Title: Proteins captured by trilobine probe 1591 in Plasmodium falciparum blood stages compared with DMSO

This experiment used a second photo-affinity derivative of trilobine, probe 1591, to look for parasite proteins that this antimalarial alkaloid binds. Trilobine comes from Cocculus plants. Red cells infected with P. falciparum 3D7 were exposed to the probe or to DMSO, and the parasites were released with saponin and crosslinked by UV light. Labelled proteins were biotinylated by click chemistry and pulled down on NeutrAvidin agarose.

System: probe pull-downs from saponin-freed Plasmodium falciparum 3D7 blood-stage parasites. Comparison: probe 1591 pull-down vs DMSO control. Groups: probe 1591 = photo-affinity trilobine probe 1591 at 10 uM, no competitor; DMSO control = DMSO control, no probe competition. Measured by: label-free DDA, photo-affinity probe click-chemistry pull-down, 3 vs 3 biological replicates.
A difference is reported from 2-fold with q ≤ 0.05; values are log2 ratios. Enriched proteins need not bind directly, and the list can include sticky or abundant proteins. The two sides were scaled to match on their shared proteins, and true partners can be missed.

Of 289 proteins compared, 84 were enriched.

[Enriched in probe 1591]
Gene name	Accession	Name	Log2 ratio	Replicates agreeing
PF3D7_1407900	PF3D7_1407900.1-p1	plasmepsin I	+3.9	3/3
PMII	Q8I6V3	Plasmepsin II	+3.1	3/3
PF3D7_0903200	PF3D7_0903200	ras-related protein RAB7	+3.0	3/3
PMIV	Q8IM16	Plasmepsin IV	+2.8	3/3
GAP50	Q8I2X3	Glideosome-associated protein 50	+2.4	3/3
MAL3P3.6	O77323	T-complex protein 1 subunit eta	+2.4	3/3
PF3D7_0523000	Q7K6A5	Multidrug resistance protein 1	+2.4	3/3
PF3D7_1410400	PF3D7_1410400	rhoptry-associated protein 1	+2.4	3/3
ATP4	A0A143ZZK9	P-type sodium-transporting ATPase4	+2.2	3/3
PF3D7_0914700	PF3D7_0914700	major facilitator superfamily-related transporter, putative	+2.1	3/3
PF3D7_1302800	PF3D7_1302800	40S ribosomal protein S7, putative	+1.8	3/3
HT1	Q7KWJ5	Hexose transporter 1	+1.7	3/3
PF3D7_1357800	PF3D7_1357800	T-complex protein 1 subunit delta	+1.6	3/3
PF3D7_1352500	PF3D7_1352500	thioredoxin-related protein, putative	+1.6	3/3
PMIII	Q8IM15	Plasmepsin III	+1.6	3/3
PF3D7_0819600	PF3D7_0819600	conserved Plasmodium protein, unknown function	+1.6	3/3
PF3D7_0316800	PF3D7_0316800	40S ribosomal protein S15A, putative	+1.4	3/3

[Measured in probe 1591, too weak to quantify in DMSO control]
Gene	Protein name	Replicates detected
CBP2	CX3CL1-binding protein 2	3/3
PF3D7_0512600	ras-related protein Rab-1B	3/3
PF3D7_0532100	early transcribed membrane protein 5	3/3
PF3D7_0807300	ras-related protein Rab-18	3/3
PF3D7_0935800	cytoadherence linked asexual protein 9	3/3
PF3D7_1130200	60S ribosomal protein P0	3/3
PF3D7_1027300	peroxiredoxin	3/3
PF3D7_1137300	CLPTM1 domain-containing protein, putative	3/3
PF3D7_1320600	ras-related protein Rab-11A	3/3
PF3D7_1037300	ADP/ATP transporter on adenylate translocase	3/3
PF3D7_1134000	heat shock protein 70	3/3
PF3D7_1459400	conserved Plasmodium protein, unknown function	3/3
PF3D7_1317800	40S ribosomal protein S19	3/3
PF3D7_1033200	early transcribed membrane protein 10.2	3/3
PF3D7_1105800	conserved Apicomplexan protein, unknown function	3/3
PF3D7_1318800	translocation protein SEC63, putative	3/3
PF3D7_0714000	histone H2B variant	3/3
ERC	Endoplasmic reticulum-resident calcium binding protein	3/3
PF3D7_0815200	importin beta, putative	3/3
NT1	Nucleoside transporter 1	3/3
PF3D7_1231100	ras-related protein Rab-2	3/3
ALBA4	DNA/RNA-binding protein ALBA4	3/3
NCR1	Niemann-Pick type C1-related protein	3/3
PF3D7_0424600	Plasmodium exported protein (PHISTb), unknown function	3/3
PF3D7_0214000	T-complex protein 1 subunit theta	3/3
PF3D7_1474600	conserved Plasmodium membrane protein, unknown function	3/3
PF3D7_1439800	vesicle-associated membrane protein, putative	3/3
PF3D7_1439000	copper transporter	3/3
PF3D7_0423500	glideosome associated protein with multiple membrane spans 2	3/3
PF3D7_0102200	ring-infected erythrocyte surface antigen	3/3
PF3D7_1438900	thioredoxin peroxidase 1	3/3
PF3D7_0910100	exportin-7, putative	3/3
PF3D7_1240900	erythrocyte membrane protein 1, PfEMP1	3/3
PF3D7_1206200	eukaryotic translation initiation factor 3 subunit C, putative	3/3
PF3D7_0935900	ring-exported protein 1	3/3
PF3D7_1453700	HSP90 co-chaperone p23	3/3
PF3D7_1107300	polyadenylate-binding protein-interacting protein 1, putative	3/3
PF3D7_1144900	ras-related protein Rab-6	3/3
PF3D7_0702400	small exported membrane protein 1	3/3
PF3D7_0608700	T-complex protein 1 subunit zeta	3/3
PF3D7_0811600	conserved Plasmodium protein, unknown function	3/3
PF3D7_0936000	ring-exported protein 2	3/3
PF3D7_0601900	conserved Plasmodium protein, unknown function	3/3
P113	Surface protein P113	3/3
PF3D7_1358700	YOP1-like protein, putative	3/3
PF3D7_1444300	1-acyl-sn-glycerol-3-phosphate acyltransferase, putative	3/3
PF3D7_1121600	exported protein 1	3/3
PF3D7_1124600	ethanolamine kinase	3/3
PF3D7_0501600	rhoptry-associated protein 2	3/3
PF3D7_0703500	erythrocyte membrane-associated antigen	3/3
PF3D7_0821000	conserved Plasmodium protein, unknown function	3/3
PF3D7_1451800	sortilin	3/3
PF3D7_1462300	GTP-binding protein, putative	3/3
PF3D7_0316700	protein YOP1, putative	3/3
PF3D7_1015600	heat shock protein 60	3/3
PF3D7_0807900	tyrosine--tRNA ligase	3/3
PF3D7_1229100	multidrug resistance-associated protein 2	3/3
PF3D7_0606700	coatomer alpha subunit, putative	3/3
PF3D7_0806800	V-type proton ATPase subunit a, putative	3/3
PF3D7_0515700	glideosome-associated protein 40, putative	3/3
PF3D7_1129900	major facilitator superfamily-related transporter, putative	3/3
PF3D7_1344800	aspartate carbamoyltransferase	3/3
PF3D7_0722200	rhoptry-associated leucine zipper-like protein 1	3/3
PF3D7_1306400	26S protease regulatory subunit 10B, putative	3/3
SEY1	Protein SEY1 homolog	3/3
PF3D7_1477300	Plasmodium exported protein (PHIST), unknown function	3/3
PF3D7_1438100	secretory complex protein 62	3/3

Plasmepsins I, II and IV of the digestive vacuole, PfMDR1 and RAB7 rank highly, with plasmepsin III lower, together with several membrane transporters and Rab GTPases of the secretory pathway. Exported and parasitophorous-vacuole proteins such as RESA, EXP1 and ETRAMP5 are also captured. Excess unmodified alkaloid in the same experiment did not clearly diminish this enrichment, so the list shows what the probe labels rather than established specific targets.